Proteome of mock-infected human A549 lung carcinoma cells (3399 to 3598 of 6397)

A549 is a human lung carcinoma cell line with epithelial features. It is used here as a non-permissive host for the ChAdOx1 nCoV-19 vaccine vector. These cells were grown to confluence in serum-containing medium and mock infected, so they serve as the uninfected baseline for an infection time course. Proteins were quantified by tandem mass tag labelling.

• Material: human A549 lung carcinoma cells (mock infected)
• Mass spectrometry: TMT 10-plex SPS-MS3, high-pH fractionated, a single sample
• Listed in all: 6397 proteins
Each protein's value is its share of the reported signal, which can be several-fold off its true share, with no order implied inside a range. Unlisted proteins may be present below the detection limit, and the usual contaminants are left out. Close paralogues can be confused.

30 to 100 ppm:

| Gene name | Protein name |
| --- | --- |
| AARS2 | Alanine--tRNA ligase, mitochondrial |
| ABCB10 | ATP-binding cassette sub-family B member 10, mitochondrial |
| ACAD10 | Acyl-CoA dehydrogenase family member 10 |
| ACBD6 | Acyl-CoA-binding domain-containing protein 6 |
| ACSS2 | Acetyl-coenzyme A synthetase, cytoplasmic |
| ACTR10 | Actin-related protein 10 |
| ACY1 | Aminoacylase-1 |
| AGFG2 | Arf-GAP domain and FG repeat-containing protein 2 |
| AGO1 | Protein argonaute-1 |
| AMIGO2 | Amphoterin-induced protein 2 |
| APAF1 | Apoptotic protease-activating factor 1 |
| APOOL | MICOS complex subunit MIC27 |
| ARHGEF12 | Rho guanine nucleotide exchange factor 12 |
| ARL6IP1 | ADP-ribosylation factor-like protein 6-interacting protein 1 |
| ARL6IP5 | PRA1 family protein 3 |
| ATF7 | Cyclic AMP-dependent transcription factor ATF-7 |
| ATP6AP2 | Renin receptor |
| BACC1 | BPTF-associated chromatin complex component 1 |
| BBX | HMG box transcription factor BBX |
| BLM | RecQ-like DNA helicase BLM |
| BRD2 | Bromodomain-containing protein 2 |
| C19orf53 | Leydig cell tumor 10 kDa protein homolog |
| CARS2 | Probable cysteine--tRNA ligase, mitochondrial |
| CASP3 | Caspase-3 |
| CASTOR1 | Cytosolic arginine sensor for mTORC1 subunit 1 |
| CBR4 | 3-oxoacyl-[acyl-carrier-protein] reductase |
| CCDC43 | Coiled-coil domain-containing protein 43 |
| CCDC51 | Mitochondrial potassium channel |
| CCDC90B | Coiled-coil domain-containing protein 90B, mitochondrial |
| CCS | Copper chaperone for superoxide dismutase |
| CD63 | CD63 antigen |
| CD99L2 | CD99 antigen-like protein 2 |
| CDCA3 | Cell division cycle-associated protein 3 |
| CDK5RAP2 | CDK5 regulatory subunit-associated protein 2 |
| CENPE | Centromere-associated protein E |
| CENPV | Centromere protein V |
| CHD2 | Chromodomain-helicase-DNA-binding protein 2 |
| CHD9 | Chromodomain-helicase-DNA-binding protein 9 |
| CIAO3 | Cytosolic iron-sulfur assembly component 3 |
| CKAP2 | Cytoskeleton-associated protein 2 |
| COMMD6 | COMM domain-containing protein 6 |
| CRIM1 | Cysteine-rich motor neuron 1 protein |
| CRIP2 | Cysteine-rich protein 2 |
| CROT | Peroxisomal carnitine O-octanoyltransferase |
| CYB5R1 | NADH-cytochrome b5 reductase 1 |
| CYB5R4 | Cytochrome b5 reductase 4 |
| CZIB | CXXC motif containing zinc binding protein |
| DAB2 | Disabled homolog 2 |
| DBR1 | Lariat debranching enzyme |
| DENND10 | DENN domain-containing protein 10 |
| DGUOK | Deoxyguanosine kinase, mitochondrial |
| DIABLO | Diablo IAP-binding mitochondrial protein |
| DPH2 | 2-(3-amino-3-carboxypropyl)histidine synthase subunit 2 |
| DTX2 | Probable E3 ubiquitin-protein ligase DTX2 |
| DUSP12 | Dual specificity protein phosphatase 12 |
| EHMT1 | Histone-lysine N-methyltransferase EHMT1 |
| EIF4A2 | Eukaryotic initiation factor 4A-II |
| FBXO2 | F-box only protein 2 |
| FBXO7 | F-box only protein 7 |
| FGFR1OP2 | FGFR1 oncogene partner 2 |
| FHIP1B | FHF complex subunit HOOK-interacting protein 1B |
| FOXRED1 | FAD-dependent oxidoreductase domain-containing protein 1 |
| GALNT14 | Polypeptide N-acetylgalactosaminyltransferase 14 |
| GEMIN6 | Gem-associated protein 6 |
| GIT2 | ARF GTPase-activating protein GIT2 |
| GLRX5 | Glutaredoxin-related protein 5, mitochondrial |
| GRB7 | Growth factor receptor-bound protein 7 |
| HABP4 | Intracellular hyaluronan-binding protein 4 |
| HAUS1 | HAUS augmin-like complex subunit 1 |
| HAUS5 | HAUS augmin-like complex subunit 5 |
| HDHD5 | Haloacid dehalogenase-like hydrolase domain-containing 5 |
| HINT2 | Adenosine 5'-monophosphoramidase HINT2 |
| HIP1R | Huntingtin-interacting protein 1-related protein |
| HSPG2 | Basement membrane-specific heparan sulfate proteoglycan core protein |
| IFT122 | Intraflagellar transport protein 122 homolog |
| IRAK1 | Interleukin-1 receptor-associated kinase 1 |
| ITFG1 | T-cell immunomodulatory protein |
| IVNS1ABP | Influenza virus NS1A-binding protein |
| JAG1 | Protein jagged-1 |
| JMJD1C | Probable JmjC domain-containing histone demethylation protein 2C |
| KCMF1 | E3 ubiquitin-protein ligase KCMF1 |
| KCNAB2 | Voltage-gated potassium channel subunit beta-2 |
| KIFC1 | Kinesin-like protein KIFC1 |
| KNSTRN | Small kinetochore-associated protein |
| KPNA1 | Importin subunit alpha-5 |
| LCMT1 | Leucine carboxyl methyltransferase 1 |
| LGALS8 | Galectin-8 |
| LRP6 | Low-density lipoprotein receptor-related protein 6 |
| LRRC20 | Leucine-rich repeat-containing protein 20 |
| LSM7 | U6 snRNA-associated Sm-like protein LSm7 |
| LYRM7 | Complex III assembly factor LYRM7 |
| LZTFL1 | Leucine zipper transcription factor-like protein 1 |
| MAGED1 | Melanoma-associated antigen D1 |
| MAP4K4 | Mitogen-activated protein kinase kinase kinase kinase 4 |
| MARK3 | MAP/microtubule affinity-regulating kinase 3 |
| MCAT | Malonyl-CoA-acyl carrier protein transacylase, mitochondrial |
| MFAP1 | Microfibrillar-associated protein 1 |
| MIX23 | Protein MIX23 |
| MOB2 | MOB kinase activator 2 |
| MPG | DNA-3-methyladenine glycosylase |
| MRM1 | rRNA methyltransferase 1, mitochondrial |
| MRPL2 | Large ribosomal subunit protein uL2m |
| MRPS10 | Small ribosomal subunit protein uS10m |
| MRPS25 | Small ribosomal subunit protein mS25 |
| MTG1 | Mitochondrial ribosome-associated GTPase 1 |
| MVD | Diphosphomevalonate decarboxylase |
| NAA16 | N-alpha-acetyltransferase 16, NatA auxiliary subunit |
| NCS1 | Neuronal calcium sensor 1 |
| NDUFS5 | NADH dehydrogenase [ubiquinone] iron-sulfur protein 5 |
| NECAP1 | Adaptin ear-binding coat-associated protein 1 |
| NOL7 | U3 small nucleolar RNA-associated protein NOL7 |
| NOSTRIN | Nostrin |
| NSL1 | Kinetochore-associated protein NSL1 homolog |
| NUDT16L1 | Tudor-interacting repair regulator protein |
| NUDT19 | Acyl-coenzyme A diphosphatase NUDT19 |
| ORC1 | Origin recognition complex subunit 1 |
| OSMR | Oncostatin-M-specific receptor subunit beta |
| OSTC | Oligosaccharyltransferase complex subunit OSTC |
| OTUD5 | OTU domain-containing protein 5 |
| P4HA2 | Prolyl 4-hydroxylase subunit alpha-2 |
| PARD6B | Partitioning defective 6 homolog beta |
| PARP2 | Poly [ADP-ribose] polymerase 2 |
| PDCD2L | Programmed cell death protein 2-like |
| PGRMC1 | Membrane-associated progesterone receptor component 1 |
| PKP2 | Plakophilin-2 |
| POFUT2 | GDP-fucose protein O-fucosyltransferase 2 |
| POLE3 | DNA polymerase epsilon subunit 3 |
| POMP | Proteasome maturation protein |
| PPCDC | Phosphopantothenoylcysteine decarboxylase |
| PPIL1 | Peptidyl-prolyl cis-trans isomerase-like 1 |
| PRKD2 | Serine/threonine-protein kinase D2 |
| PRKRA | Interferon-inducible double-stranded RNA-dependent protein kinase activator A |
| PTBP3 | Polypyrimidine tract-binding protein 3 |
| PTK7 | Inactive tyrosine-protein kinase 7 |
| PTP4A1 | Protein tyrosine phosphatase type IVA 1 |
| QRSL1 | Glutamyl-tRNA(Gln) amidotransferase subunit A, mitochondrial |
| QTRT1 | Queuine tRNA-ribosyltransferase catalytic subunit 1 |
| RAB27B | Ras-related protein Rab-27B |
| RAD54B | DNA repair and recombination protein RAD54B |
| RAP2C | Ras-related protein Rap-2c |
| RBM45 | RNA-binding protein 45 |
| RBM5 | RNA-binding protein 5 |
| RCE1 | CAAX prenyl protease 2 |
| RLIG1 | RNA ligase 1 |
| RMC1 | Regulator of MON1-CCZ1 complex |
| RNF114 | E3 ubiquitin-protein ligase RNF114 |
| RNF169 | E3 ubiquitin-protein ligase RNF169 |
| RPE | Ribulose-phosphate 3-epimerase |
| RPS6KA4 | Ribosomal protein S6 kinase alpha-4 |
| RPUSD3 | Mitochondrial mRNA pseudouridine synthase RPUSD3 |
| RRAGC | Ras-related GTP-binding protein C |
| RRAS2 | Ras-related protein R-Ras2 |
| RSL24D1 | Probable ribosome biogenesis protein RLP24 |
| RXRB | Retinoic acid receptor RXR-beta |
| SBF1 | Myotubularin-related protein 5 |
| SEC14L2 | SEC14-like protein 2 |
| SEC14L4 | SEC14-like protein 4 |
| SERF2 | Small EDRK-rich factor 2 |
| SLC22A3 | Solute carrier family 22 member 3 |
| SLC23A2 | Solute carrier family 23 member 2 |
| SLU7 | Pre-mRNA-splicing factor SLU7 |
| SMARCD1 | SWI/SNF-related matrix-associated actin-dependent regulator of chromatin subfamily D member 1 |
| SMG9 | Nonsense-mediated mRNA decay factor SMG9 |
| SRBD1 | S1 RNA-binding domain-containing protein 1 |
| SSNA1 | Microtubule nucleation factor SSNA1 |
| SUN2 | SUN domain-containing protein 2 |
| SYPL1 | Synaptophysin-like protein 1 |
| SYT1 | Synaptotagmin-1 |
| TARBP1 | tRNA (guanosine(18)-2'-O)-methyltransferase TARBP1 |
| TBC1D23 | TBC1 domain family member 23 |
| TBCC | Tubulin-specific chaperone C |
| THG1L | Probable tRNA(His) guanylyltransferase |
| TIMM17B | Mitochondrial import inner membrane translocase subunit Tim17-B |
| TIMM21 | Mitochondrial import inner membrane translocase subunit Tim21 |
| TMED3 | Transmembrane emp24 domain-containing protein 3 |
| TMEM230 | Transmembrane protein 230 |
| TOM1L2 | TOM1-like protein 2 |
| TOR1B | Torsin-1B |
| TRA2B | Transformer-2 protein homolog beta |
| TRIAP1 | TP53-regulated inhibitor of apoptosis 1 |
| TRMT1 | tRNA (guanine(26)-N(2))-dimethyltransferase |
| TRMT11 | tRNA (guanine(10)-N(2))-methyltransferase TRMT11 |
| TRUB2 | Pseudouridylate synthase TRUB2, mitochondrial |
| TSPAN6 | Tetraspanin-6 |
| TUBGCP3 | Gamma-tubulin complex component 3 |
| TXNL4A | Thioredoxin-like protein 4A |
| UNC13D | Protein unc-13 homolog D |
| URGCP | Up-regulator of cell proliferation |
| USE1 | Vesicle transport protein USE1 |
| USP13 | Ubiquitin carboxyl-terminal hydrolase 13 |
| USP16 | Ubiquitin carboxyl-terminal hydrolase 16 |
| UTP3 | Something about silencing protein 10 |
| VIL1 | Villin-1 |
| WASHC3 | WASH complex subunit 3 |
| WDR70 | WD repeat-containing protein 70 |
| ZC3H7A | Zinc finger CCCH domain-containing protein 7A |
| ZC3HAV1L | Zinc finger CCCH-type antiviral protein 1-like |
| ZMAT2 | Zinc finger matrin-type protein 2 |
| ZNF214 | Zinc finger protein 214 |
| ZNF830 | Zinc finger protein 830 |